# Equus caballus PSMB4 Proteasome subunit beta [F7DF55]

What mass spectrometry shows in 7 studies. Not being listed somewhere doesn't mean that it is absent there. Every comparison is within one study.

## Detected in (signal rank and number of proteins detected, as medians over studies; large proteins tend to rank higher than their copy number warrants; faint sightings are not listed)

  left atrium | #640 of 3100 (3 studies, 580 to 1000)
  right atrium | #730 of 3900 (2 studies, 540 to 930)
  left ventricle | #730 of 3600 (2 studies, 600 to 860)
  myofibroblasts | #750 of 3200 (1 study)
  right ventricle | #890 of 4600 (1 study)
  articular cartilage | #740 of 3000 (1 study)
  endometrium | #760 of 2000 (1 study)
  deep digital flexor tendon | #1700 of 3900 (1 study)
  common digital extensor tendon | #2000 of 3800 (1 study)
  superficial digital flexor tendon | #2200 of 4600 (1 study)